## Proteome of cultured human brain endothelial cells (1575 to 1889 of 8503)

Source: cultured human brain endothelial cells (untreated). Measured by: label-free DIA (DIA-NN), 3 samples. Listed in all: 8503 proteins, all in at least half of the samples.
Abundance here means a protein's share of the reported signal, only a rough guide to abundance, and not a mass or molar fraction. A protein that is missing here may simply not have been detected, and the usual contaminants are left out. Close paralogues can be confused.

| rank | symbol | protein name | abundance (ppm) | detected in |
| --- | --- | --- | --- | --- |
| 1575 | SF3B5 | Splicing factor 3B subunit 5 | 78 | 3/3 |
| 1576 | NCBP1 | Nuclear cap-binding protein subunit 1 | 78 | 3/3 |
| 1577 | CERS2 | Ceramide synthase 2 | 78 | 3/3 |
| 1578 | FBLN1 | Fibulin-1 | 78 | 3/3 |
| 1579 | TCERG1 | Transcription elongation regulator 1 | 78 | 3/3 |
| 1580 | TIAL1 | Nucleolysin TIAR | 78 | 3/3 |
| 1581 | PREPL | Prolyl endopeptidase-like | 78 | 3/3 |
| 1582 | SEC16A | Protein transport protein Sec16A | 78 | 3/3 |
| 1583 | PPIL1 | Peptidyl-prolyl cis-trans isomerase-like 1 | 78 | 3/3 |
| 1584 | TPM1 | Tropomyosin alpha-1 chain | 78 | 3/3 |
| 1585 | ATXN10 | Ataxin-10 | 77 | 3/3 |
| 1586 | FERMT2 | Fermitin family homolog 2 | 77 | 3/3 |
| 1587 | CSNK1A1 | Casein kinase I isoform alpha | 77 | 3/3 |
| 1588 | PTK2 | Focal adhesion kinase 1 | 77 | 3/3 |
| 1589 | SEC23IP | SEC23-interacting protein | 77 | 3/3 |
| 1590 | PGAM5 | Serine/threonine-protein phosphatase PGAM5, mitochondrial | 77 | 3/3 |
| 1591 | NDUFAB1 | Acyl carrier protein, mitochondrial | 77 | 3/3 |
| 1592 | DKC1 | H/ACA ribonucleoprotein complex subunit DKC1 | 77 | 3/3 |
| 1593 | NOVA1/NOVA2 | RNA-binding protein Nova-1 | 77 | 3/3 |
| 1594 | TWF2 | Twinfilin-2 | 77 | 3/3 |
| 1595 | SMC1A | Structural maintenance of chromosomes protein 1A | 77 | 3/3 |
| 1596 | VAMP2/VAMP3 | Vesicle-associated membrane protein 2 | 77 | 3/3 |
| 1597 | PTPN11 | Tyrosine-protein phosphatase non-receptor type 11 | 77 | 3/3 |
| 1598 | ARPP19 | cAMP-regulated phosphoprotein 19 | 76 | 3/3 |
| 1599 | GNAI3 | Guanine nucleotide-binding protein G(i) subunit alpha-3 | 76 | 3/3 |
| 1600 | PES1 | Pescadillo homolog | 76 | 3/3 |
| 1601 | RBM12 | RNA-binding protein 12 | 76 | 3/3 |
| 1602 | PXN | Paxillin | 76 | 3/3 |
| 1603 | ELAC2 | Zinc phosphodiesterase ELAC protein 2 | 76 | 3/3 |
| 1604 | PPIH | Peptidyl-prolyl cis-trans isomerase H | 76 | 3/3 |
| 1605 | SNW1 | SNW domain-containing protein 1 | 76 | 3/3 |
| 1606 | GNAS | Guanine nucleotide-binding protein G(s) subunit alpha isoforms short | 76 | 3/3 |
| 1607 | STK24 | Serine/threonine-protein kinase 24 | 76 | 3/3 |
| 1608 | SLC16A1 | Monocarboxylate transporter 1 | 76 | 3/3 |
| 1609 | PIN1 | Peptidyl-prolyl cis-trans isomerase NIMA-interacting 1 | 76 | 3/3 |
| 1610 | MRPL22 | Large ribosomal subunit protein uL22m | 76 | 3/3 |
| 1611 | SNX9 | Sorting nexin-9 | 76 | 3/3 |
| 1612 | RTN3 | Reticulon-3 | 76 | 3/3 |
| 1613 | SNX6 | Sorting nexin-6 | 75 | 3/3 |
| 1614 | ENY2 | Transcription and mRNA export factor ENY2 | 75 | 3/3 |
| 1615 | LIMA1 | LIM domain and actin-binding protein 1 | 75 | 3/3 |
| 1616 | SNRPF | Small nuclear ribonucleoprotein F | 75 | 3/3 |
| 1617 | HTRA2 | Serine protease HTRA2, mitochondrial | 75 | 3/3 |
| 1618 | NDUFAF2 | NADH dehydrogenase [ubiquinone] 1 alpha subcomplex assembly factor 2 | 75 | 3/3 |
| 1619 | NTMT1 | N-terminal Xaa-Pro-Lys N-methyltransferase 1 | 75 | 3/3 |
| 1620 | B2M | Beta-2-microglobulin | 75 | 3/3 |
| 1621 | RAB8A | Ras-related protein Rab-8A | 75 | 3/3 |
| 1622 | TRIP11 | Thyroid receptor-interacting protein 11 | 75 | 3/3 |
| 1623 | FCGRT | IgG receptor FcRn large subunit p51 | 75 | 3/3 |
| 1624 | RELA | Transcription factor p65 | 75 | 3/3 |
| 1625 | USP7 | Ubiquitin carboxyl-terminal hydrolase 7 | 75 | 3/3 |
| 1626 | PAIP1 | Polyadenylate-binding protein-interacting protein 1 | 75 | 3/3 |
| 1627 | CAT | Catalase | 75 | 3/3 |
| 1628 | DDX6 | Probable ATP-dependent RNA helicase DDX6 | 74 | 3/3 |
| 1629 | HERC4 | Probable E3 ubiquitin-protein ligase HERC4 | 74 | 3/3 |
| 1630 | SP100 | Nuclear autoantigen Sp-100 | 74 | 3/3 |
| 1631 | GFM1 | Elongation factor G, mitochondrial | 74 | 3/3 |
| 1632 | LOXL2 | Lysyl oxidase homolog 2 | 74 | 3/3 |
| 1633 | DOCK9 | Dedicator of cytokinesis protein 9 | 74 | 3/3 |
| 1634 | P4HA2 | Prolyl 4-hydroxylase subunit alpha-2 | 74 | 3/3 |
| 1635 | EIF1AX | Eukaryotic translation initiation factor 1A, X-chromosomal | 74 | 3/3 |
| 1636 | HAS1 | Hyaluronan synthase 1 | 74 | 3/3 |
| 1637 | UNC45A | Protein unc-45 homolog A | 74 | 3/3 |
| 1638 | DRAP1 | Dr1-associated corepressor | 74 | 3/3 |
| 1639 | MOB4 | MOB-like protein phocein | 74 | 3/3 |
| 1640 | TMED5 | Transmembrane emp24 domain-containing protein 5 | 74 | 3/3 |
| 1641 | POR | NADPH--cytochrome P450 reductase | 74 | 3/3 |
| 1642 | NDRG1 | Protein NDRG1 | 74 | 3/3 |
| 1643 | PFDN4 | Prefoldin subunit 4 | 74 | 3/3 |
| 1644 | KDM5C | Lysine-specific demethylase 5C | 74 | 3/3 |
| 1645 | RBM8A | RNA-binding protein 8A | 74 | 3/3 |
| 1646 | COL1A1 | Collagen alpha-1(I) chain | 74 | 3/3 |
| 1647 | LANCL1 | Glutathione S-transferase LANCL1 | 74 | 3/3 |
| 1648 | FTH1 | Ferritin heavy chain | 74 | 3/3 |
| 1649 | PTPN1 | Tyrosine-protein phosphatase non-receptor type 1 | 74 | 3/3 |
| 1650 | BCAT2 | Branched-chain-amino-acid aminotransferase, mitochondrial | 74 | 3/3 |
| 1651 | AAMDC | Mth938 domain-containing protein | 74 | 3/3 |
| 1652 | VPS4A | Vacuolar protein sorting-associated protein 4A | 74 | 3/3 |
| 1653 | ADA | Adenosine deaminase | 74 | 3/3 |
| 1654 | RAB15 | Ras-related protein Rab-15 | 73 | 3/3 |
| 1655 | SLK | STE20-like serine/threonine-protein kinase | 73 | 3/3 |
| 1656 | ARL1 | ADP-ribosylation factor-like protein 1 | 73 | 3/3 |
| 1657 | RAB18 | Ras-related protein Rab-18 | 73 | 3/3 |
| 1658 | CAMK2D | Calcium/calmodulin-dependent protein kinase type II subunit delta | 73 | 3/3 |
| 1659 | RABIF | Guanine nucleotide exchange factor MSS4 | 73 | 3/3 |
| 1660 | ZMPSTE24 | CAAX prenyl protease 1 homolog | 73 | 3/3 |
| 1661 | SPART | Spartin | 73 | 3/3 |
| 1662 | TNKS1BP1 | 182 kDa tankyrase-1-binding protein | 73 | 3/3 |
| 1663 | TXLNA | Alpha-taxilin | 73 | 3/3 |
| 1664 | SHANK3 | SH3 and multiple ankyrin repeat domains protein 3 | 73 | 3/3 |
| 1665 | DNPH1 | 5-hydroxymethyl-dUMP N-hydrolase | 73 | 3/3 |
| 1666 | POTEI/POTEJ/POTEKP | POTE ankyrin domain family member I | 73 | 3/3 |
| 1667 | FKBP5 | Peptidyl-prolyl cis-trans isomerase FKBP5 | 73 | 3/3 |
| 1668 | STAB1 | Stabilin-1 | 73 | 3/3 |
| 1669 | MYEF2 | Myelin expression factor 2 | 73 | 3/3 |
| 1670 | ZNF706 | Zinc finger protein 706 | 73 | 3/3 |
| 1671 | ERLIN1 | Erlin-1 | 73 | 3/3 |
| 1672 | UQCRQ | Cytochrome b-c1 complex subunit 8 | 73 | 3/3 |
| 1673 | AKAP12 | A-kinase anchor protein 12 | 73 | 3/3 |
| 1674 | MYO1B | Unconventional myosin-Ib | 73 | 3/3 |
| 1675 | UBL5 | Ubiquitin-like protein 5 | 72 | 3/3 |
| 1676 | VKORC1L1 | Vitamin K epoxide reductase complex subunit 1-like protein 1 | 72 | 3/3 |
| 1677 | GTPBP4 | GTP-binding protein 4 | 72 | 3/3 |
| 1678 | EIF2B3 | Translation initiation factor eIF2B subunit gamma | 72 | 3/3 |
| 1679 | UBQLN1 | Ubiquilin-1 | 72 | 3/3 |
| 1680 | AP3M1 | AP-3 complex subunit mu-1 | 72 | 3/3 |
| 1681 | NDUFC2 | NADH dehydrogenase [ubiquinone] 1 subunit C2 | 72 | 3/3 |
| 1682 | PPP4R1 | Serine/threonine-protein phosphatase 4 regulatory subunit 1 | 72 | 3/3 |
| 1683 | PGM2L1 | Glucose 1,6-bisphosphate synthase | 72 | 3/3 |
| 1684 | SERPINB8 | Serpin B8 | 72 | 3/3 |
| 1685 | NOVA2 | RNA-binding protein Nova-2 | 72 | 3/3 |
| 1686 | RBM25 | RNA-binding protein 25 | 72 | 3/3 |
| 1687 | DDX46 | Probable ATP-dependent RNA helicase DDX46 | 72 | 3/3 |
| 1688 | ERAP1 | Endoplasmic reticulum aminopeptidase 1 | 72 | 3/3 |
| 1689 | FAM120A | Constitutive coactivator of PPAR-gamma-like protein 1 | 72 | 3/3 |
| 1690 | MFAP2 | Microfibrillar-associated protein 2 | 72 | 3/3 |
| 1691 | UBLCP1 | Ubiquitin-like domain-containing CTD phosphatase 1 | 72 | 3/3 |
| 1692 | PELP1 | Proline-, glutamic acid- and leucine-rich protein 1 | 72 | 3/3 |
| 1693 | UCHL5 | Ubiquitin carboxyl-terminal hydrolase isozyme L5 | 72 | 3/3 |
| 1694 | PALMD | Palmdelphin | 72 | 3/3 |
| 1695 | UBXN1 | UBX domain-containing protein 1 | 72 | 3/3 |
| 1696 | APLP2 | Amyloid beta precursor like protein 2 | 72 | 3/3 |
| 1697 | SQOR | Sulfide:quinone oxidoreductase, mitochondrial | 72 | 3/3 |
| 1698 | COL5A1 | Collagen alpha-1(V) chain | 71 | 3/3 |
| 1699 | AGPS | Alkyldihydroxyacetonephosphate synthase, peroxisomal | 71 | 3/3 |
| 1700 | CASP7 | Caspase-7 | 71 | 3/3 |
| 1701 | ENSA | Alpha-endosulfine | 71 | 3/3 |
| 1702 | ANP32E | Acidic leucine-rich nuclear phosphoprotein 32 family member E | 71 | 3/3 |
| 1703 | SACM1L | Phosphatidylinositol-3-phosphatase SAC1 | 71 | 3/3 |
| 1704 | AMPD2 | AMP deaminase 2 | 71 | 3/3 |
| 1705 | COPS4 | COP9 signalosome complex subunit 4 | 71 | 3/3 |
| 1706 | NAA10 | N-alpha-acetyltransferase 10 | 71 | 3/3 |
| 1707 | GTPBP1 | GTP-binding protein 1 | 71 | 3/3 |
| 1708 | PARVA | Alpha-parvin | 71 | 3/3 |
| 1709 | TM9SF2 | Transmembrane 9 superfamily member 2 | 71 | 3/3 |
| 1710 | TMED2 | Transmembrane emp24 domain-containing protein 2 | 71 | 3/3 |
| 1711 | STING1 | Stimulator of interferon genes protein | 71 | 3/3 |
| 1712 | DCAKD | Dephospho-CoA kinase domain-containing protein | 70 | 3/3 |
| 1713 | DAZAP1 | DAZ-associated protein 1 | 70 | 3/3 |
| 1714 | RAP2A/RAP2B/RAP2C | Ras-related protein Rap-2a | 70 | 3/3 |
| 1715 | ABI3 | ABI gene family member 3 | 70 | 3/3 |
| 1716 | FAM114A1 | Protein NOXP20 | 70 | 3/3 |
| 1717 | HIBCH | 3-hydroxyisobutyryl-CoA hydrolase, mitochondrial | 70 | 3/3 |
| 1718 | CHCHD3 | MICOS complex subunit MIC19 | 70 | 3/3 |
| 1719 | ZNRD2 | Protein ZNRD2 | 70 | 3/3 |
| 1720 | CSTF2 | Cleavage stimulation factor subunit 2 | 70 | 3/3 |
| 1721 | DCP1A | mRNA-decapping enzyme 1A | 70 | 3/3 |
| 1722 | NCLN | BOS complex subunit NCLN | 70 | 3/3 |
| 1723 | BIN1 | Myc box-dependent-interacting protein 1 | 70 | 3/3 |
| 1724 | COL4A1 | Collagen alpha-1(IV) chain | 70 | 3/3 |
| 1725 | OCIAD1 | OCIA domain-containing protein 1 | 70 | 3/3 |
| 1726 | AIDA | Axin interactor, dorsalization-associated protein | 70 | 3/3 |
| 1727 | INF2 | Inverted formin-2 | 70 | 3/3 |
| 1728 | GNL3 | Guanine nucleotide-binding protein-like 3 | 70 | 3/3 |
| 1729 | TIA1 | Cytotoxic granule associated RNA binding protein TIA1 | 70 | 3/3 |
| 1730 | TOMM5 | Mitochondrial import receptor subunit TOM5 homolog | 70 | 3/3 |
| 1731 | MRPL37 | Large ribosomal subunit protein mL37 | 70 | 3/3 |
| 1732 | CAB39L/CAB39 | Calcium-binding protein 39-like | 70 | 3/3 |
| 1733 | RAP2B | Ras-related protein Rap-2b | 70 | 3/3 |
| 1734 | PYCR1 | Pyrroline-5-carboxylate reductase 1, mitochondrial | 69 | 3/3 |
| 1735 | NCEH1 | Neutral cholesterol ester hydrolase 1 | 69 | 3/3 |
| 1736 | AIP | AH receptor-interacting protein | 69 | 3/3 |
| 1737 | IST1 | IST1 homolog | 69 | 3/3 |
| 1738 | PLCB3 | 1-phosphatidylinositol 4,5-bisphosphate phosphodiesterase beta-3 | 69 | 3/3 |
| 1739 | GBP5 | Guanylate-binding protein 5 | 69 | 2/3 |
| 1740 | SNRNP40 | U5 small nuclear ribonucleoprotein 40 kDa protein | 69 | 3/3 |
| 1741 | SRSF4 | Serine/arginine-rich splicing factor 4 | 69 | 3/3 |
| 1742 | RRAS | Ras-related protein R-Ras | 69 | 3/3 |
| 1743 | NCK1 | SH2/SH3 adapter protein NCK1 | 69 | 3/3 |
| 1744 | CMBL | Carboxymethylenebutenolidase homolog | 69 | 3/3 |
| 1745 | ERLIN2 | Erlin-2 | 69 | 3/3 |
| 1746 | PPIF | Peptidyl-prolyl cis-trans isomerase F, mitochondrial | 69 | 3/3 |
| 1747 | TOMM34 | Mitochondrial import receptor subunit TOM34 | 69 | 3/3 |
| 1748 | GFUS | GDP-L-fucose synthase | 69 | 3/3 |
| 1749 | GGH | Gamma-glutamyl hydrolase | 69 | 3/3 |
| 1750 | SEC63 | Translocation protein SEC63 homolog | 68 | 3/3 |
| 1751 | NAGA | Alpha-N-acetylgalactosaminidase | 68 | 3/3 |
| 1752 | SMN1 | Survival motor neuron protein | 68 | 3/3 |
| 1753 | GSPT2 | Eukaryotic peptide chain release factor GTP-binding subunit ERF3B | 68 | 3/3 |
| 1754 | NDUFA5 | NADH dehydrogenase [ubiquinone] 1 alpha subcomplex subunit 5 | 68 | 3/3 |
| 1755 | RABGAP1 | Rab GTPase-activating protein 1 | 68 | 3/3 |
| 1756 | GGCT | Gamma-glutamylcyclotransferase | 68 | 3/3 |
| 1757 | MRTO4 | mRNA turnover protein 4 homolog | 68 | 3/3 |
| 1758 | MT-ATP8 | ATP synthase F(0) complex subunit 8 | 68 | 3/3 |
| 1759 | SLIRP | SRA stem-loop-interacting RNA-binding protein, mitochondrial | 68 | 3/3 |
| 1760 | CNBP | CCHC-type zinc finger nucleic acid binding protein | 68 | 3/3 |
| 1761 | CLU | Clusterin | 68 | 3/3 |
| 1762 | POFUT1 | GDP-fucose protein O-fucosyltransferase 1 | 68 | 3/3 |
| 1763 | PBDC1 | Protein PBDC1 | 68 | 3/3 |
| 1764 | ARF5 | ADP-ribosylation factor 5 | 68 | 3/3 |
| 1765 | CHMP1A | Charged multivesicular body protein 1a | 68 | 3/3 |
| 1766 | IGFBP4 | Insulin-like growth factor-binding protein 4 | 68 | 3/3 |
| 1767 | IARS2 | Isoleucine--tRNA ligase, mitochondrial | 67 | 3/3 |
| 1768 | RMDN3 | Regulator of microtubule dynamics protein 3 | 67 | 3/3 |
| 1769 | XRN2 | 5'-3' exoribonuclease 2 | 67 | 3/3 |
| 1770 | TMEM205 | Transmembrane protein 205 | 67 | 3/3 |
| 1771 | GM2A | Ganglioside GM2 activator | 67 | 3/3 |
| 1772 | ARPIN | Arpin | 67 | 3/3 |
| 1773 | ITPA | Inosine triphosphate pyrophosphatase | 67 | 3/3 |
| 1774 | TBC1D15 | TBC1 domain family member 15 | 67 | 3/3 |
| 1775 | PPWD1 | Peptidylprolyl isomerase domain and WD repeat-containing protein 1 | 67 | 3/3 |
| 1776 | LONP1 | Lon protease homolog, mitochondrial | 67 | 3/3 |
| 1777 | IGF2R | Cation-independent mannose-6-phosphate receptor | 67 | 3/3 |
| 1778 | TMCO1 | Calcium load-activated calcium channel | 67 | 3/3 |
| 1779 | STARD3NL | STARD3 N-terminal-like protein | 67 | 3/3 |
| 1780 | TST | Thiosulfate sulfurtransferase | 67 | 3/3 |
| 1781 | ZDHHC13 | Palmitoyltransferase ZDHHC13 | 67 | 3/3 |
| 1782 | MCM6 | DNA replication licensing factor MCM6 | 67 | 3/3 |
| 1783 | RABGGTA | Geranylgeranyl transferase type-2 subunit alpha | 67 | 3/3 |
| 1784 | SLC44A2 | Choline transporter-like protein 2 | 67 | 3/3 |
| 1785 | MAGT1 | Dolichyl-diphosphooligosaccharide--protein glycosyltransferase subunit MAGT1 | 67 | 3/3 |
| 1786 | AKT1 | RAC-alpha serine/threonine-protein kinase | 67 | 3/3 |
| 1787 | RAB27A | Ras-related protein Rab-27A | 66 | 3/3 |
| 1788 | MBNL1 | Muscleblind-like protein 1 | 66 | 3/3 |
| 1789 | MRPS18A | Large ribosomal subunit protein mL66 | 66 | 3/3 |
| 1790 | GMFB | Glia maturation factor beta | 66 | 3/3 |
| 1791 | TRIP10 | Cdc42-interacting protein 4 | 66 | 3/3 |
| 1792 | COMT | Catechol O-methyltransferase | 66 | 3/3 |
| 1793 | HDAC1 | Histone deacetylase 1 | 66 | 3/3 |
| 1794 | MAN2B1 | Lysosomal alpha-mannosidase | 66 | 3/3 |
| 1795 | SPPL2A | Signal peptide peptidase-like 2A | 66 | 3/3 |
| 1796 | PPP3CA | Protein phosphatase 3 catalytic subunit alpha | 66 | 3/3 |
| 1797 | DCPS | m7GpppX diphosphatase | 66 | 3/3 |
| 1798 | LSM12 | Protein LSM12 | 66 | 3/3 |
| 1799 | GSTM3 | Glutathione S-transferase Mu 3 | 66 | 3/3 |
| 1800 | MGAT2 | Alpha-1,6-mannosyl-glycoprotein 2-beta-N-acetylglucosaminyltransferase | 66 | 3/3 |
| 1801 | DOCK3/DOCK4 | Dedicator of cytokinesis protein 3 | 66 | 3/3 |
| 1802 | ATAD3A | ATPase family AAA domain-containing protein 3A | 66 | 3/3 |
| 1803 | ACBD3 | Golgi resident protein GCP60 | 66 | 3/3 |
| 1804 | CHMP4B | Charged multivesicular body protein 4b | 66 | 3/3 |
| 1805 | LGALS3 | Galectin-3 | 66 | 3/3 |
| 1806 | IFITM1/IFITM3/IFITM2 | Interferon-induced transmembrane protein 1 | 66 | 3/3 |
| 1807 | RAB35 | Ras-related protein Rab-35 | 66 | 3/3 |
| 1808 | AP1G1 | AP-1 complex subunit gamma-1 | 66 | 3/3 |
| 1809 | CD276 | CD276 antigen | 66 | 3/3 |
| 1810 | RPA1 | Replication protein A 70 kDa DNA-binding subunit | 65 | 3/3 |
| 1811 | DDB2 | DNA damage-binding protein 2 | 65 | 3/3 |
| 1812 | RBM4 | RNA-binding protein 4 | 65 | 3/3 |
| 1813 | VPS4B | Vacuolar protein sorting-associated protein 4B | 65 | 3/3 |
| 1814 | TOMM70 | Mitochondrial import receptor subunit TOM70 | 65 | 3/3 |
| 1815 | CKAP5 | Cytoskeleton-associated protein 5 | 65 | 3/3 |
| 1816 | AVL9 | Late secretory pathway protein AVL9 homolog | 65 | 3/3 |
| 1817 | NDUFA13 | NADH dehydrogenase [ubiquinone] 1 alpha subcomplex subunit 13 | 65 | 3/3 |
| 1818 | SNX1 | Sorting nexin-1 | 65 | 3/3 |
| 1819 | ACSL3 | Fatty acid CoA ligase Acsl3 | 65 | 3/3 |
| 1820 | EXOSC6 | Exosome complex component MTR3 | 65 | 3/3 |
| 1821 | CRKL | Crk-like protein | 65 | 3/3 |
| 1822 | MRPL11 | Large ribosomal subunit protein uL11m | 65 | 3/3 |
| 1823 | POLR2F | DNA-directed RNA polymerases I, II, and III subunit RPABC2 | 65 | 3/3 |
| 1824 | NDUFA12 | NADH dehydrogenase [ubiquinone] 1 alpha subcomplex subunit 12 | 65 | 3/3 |
| 1825 | DAB2 | Disabled homolog 2 | 65 | 3/3 |
| 1826 | RANBP6 | Ran-binding protein 6 | 65 | 3/3 |
| 1827 | CCDC124 | Coiled-coil domain-containing protein 124 | 65 | 3/3 |
| 1828 | PKN1 | Serine/threonine-protein kinase N1 | 65 | 3/3 |
| 1829 | SLC25A11 | Mitochondrial 2-oxoglutarate/malate carrier protein | 65 | 3/3 |
| 1830 | CNRIP1 | CB1 cannabinoid receptor-interacting protein 1 | 65 | 3/3 |
| 1831 | BLVRB | Flavin reductase (NADPH) | 65 | 3/3 |
| 1832 | CRTAP | Cartilage-associated protein | 65 | 3/3 |
| 1833 | ITSN1 | Intersectin-1 | 65 | 3/3 |
| 1834 | WWTR1 | WW domain-containing transcription regulator protein 1 | 65 | 3/3 |
| 1835 | PDCD4 | Programmed cell death protein 4 | 65 | 3/3 |
| 1836 | PCYT1A | Choline-phosphate cytidylyltransferase A | 65 | 3/3 |
| 1837 | KIF1B | Kinesin-like protein KIF1B | 64 | 3/3 |
| 1838 | P3H3 | Prolyl 3-hydroxylase 3 | 64 | 3/3 |
| 1839 | UHRF2 | E3 ubiquitin-protein ligase UHRF2 | 64 | 3/3 |
| 1840 | DNAJC9 | DnaJ homolog subfamily C member 9 | 64 | 3/3 |
| 1841 | OVCA2 | Esterase OVCA2 | 64 | 3/3 |
| 1842 | VKORC1 | Vitamin K epoxide reductase complex subunit 1 | 64 | 3/3 |
| 1843 | COX6A1 | Cytochrome c oxidase subunit 6A1, mitochondrial | 64 | 3/3 |
| 1844 | GPS1 | COP9 signalosome complex subunit 1 | 64 | 3/3 |
| 1845 | GMPPB | Mannose-1-phosphate guanylyltransferase catalytic subunit beta | 64 | 3/3 |
| 1846 | MCM2 | DNA replication licensing factor MCM2 | 64 | 3/3 |
| 1847 | PSIP1 | PC4 and SFRS1-interacting protein | 64 | 3/3 |
| 1848 | SNRPB2 | U2 small nuclear ribonucleoprotein B'' | 64 | 3/3 |
| 1849 | SLC30A7 | Zinc transporter 7 | 64 | 3/3 |
| 1850 | SUCLA2 | Succinate--CoA ligase [ADP-forming] subunit beta, mitochondrial | 64 | 3/3 |
| 1851 | NDUFB2 | NADH dehydrogenase [ubiquinone] 1 beta subcomplex subunit 2, mitochondrial | 64 | 3/3 |
| 1852 | SOD2 | Superoxide dismutase [Mn], mitochondrial | 64 | 3/3 |
| 1853 | SON | Protein SON | 64 | 3/3 |
| 1854 | RBM17 | Splicing factor 45 | 64 | 3/3 |
| 1855 | USP39 | Ubiquitin carboxyl-terminal hydrolase 39 | 64 | 3/3 |
| 1856 | GRWD1 | Glutamate-rich WD repeat-containing protein 1 | 64 | 3/3 |
| 1857 | TECR | Very-long-chain enoyl-CoA reductase | 64 | 3/3 |
| 1858 | MCM4 | DNA replication licensing factor MCM4 | 64 | 3/3 |
| 1859 | CISD2 | CDGSH iron-sulfur domain-containing protein 2 | 64 | 3/3 |
| 1860 | GOLT1B | Vesicle transport protein GOT1B | 64 | 3/3 |
| 1861 | ERBIN | Erbin | 64 | 3/3 |
| 1862 | CHST14 | Carbohydrate sulfotransferase 14 | 64 | 3/3 |
| 1863 | ATP6AP2 | Renin receptor | 64 | 3/3 |
| 1864 | METAP1 | Methionine aminopeptidase 1 | 64 | 3/3 |
| 1865 | PMVK | Phosphomevalonate kinase | 63 | 3/3 |
| 1866 | RIC8A | Chaperone Ric-8A | 63 | 3/3 |
| 1867 | DPP7 | Dipeptidyl peptidase 2 | 63 | 3/3 |
| 1868 | SH3BP4 | SH3 domain-binding protein 4 | 63 | 3/3 |
| 1869 | NUP43 | Nucleoporin Nup43 | 63 | 3/3 |
| 1870 | CDK1 | Cyclin-dependent kinase 1 | 63 | 3/3 |
| 1871 | NDUFB1 | NADH dehydrogenase [ubiquinone] 1 beta subcomplex subunit 1 | 63 | 3/3 |
| 1872 | COPS3 | COP9 signalosome complex subunit 3 | 63 | 3/3 |
| 1873 | BPGM | Bisphosphoglycerate mutase | 63 | 3/3 |
| 1874 | CLN5 | Bis(monoacylglycero)phosphate synthase CLN5 | 63 | 3/3 |
| 1875 | SKIC3 | Superkiller complex protein 3 | 63 | 3/3 |
| 1876 | BCAR1 | Breast cancer anti-estrogen resistance protein 1 | 63 | 3/3 |
| 1877 | FAM98A | Protein FAM98A | 63 | 3/3 |
| 1878 | TSN | Translin | 63 | 3/3 |
| 1879 | CCDC50 | Coiled-coil domain-containing protein 50 | 63 | 3/3 |
| 1880 | UAP1L1 | UDP-N-acetylhexosamine pyrophosphorylase-like protein 1 | 62 | 3/3 |
| 1881 | NDUFB6 | NADH dehydrogenase [ubiquinone] 1 beta subcomplex subunit 6 | 62 | 3/3 |
| 1882 | BRIX1 | Ribosome biogenesis protein BRX1 homolog | 62 | 3/3 |
| 1883 | PSMD9 | 26S proteasome non-ATPase regulatory subunit 9 | 62 | 3/3 |
| 1884 | LIMS3/LIMS4 | LIM and senescent cell antigen-like-containing domain protein 3 | 62 | 3/3 |
| 1885 | TXNDC9 | Thioredoxin domain-containing protein 9 | 62 | 3/3 |
| 1886 | SUMF2 | Inactive C-alpha-formylglycine-generating enzyme 2 | 62 | 3/3 |
| 1887 | VAPB | Vesicle-associated membrane protein-associated protein B/C | 62 | 3/3 |
| 1888 | APPL1 | DCC-interacting protein 13-alpha | 62 | 3/3 |
| 1889 | DIAPH1 | Protein diaphanous homolog 1 | 62 | 3/3 |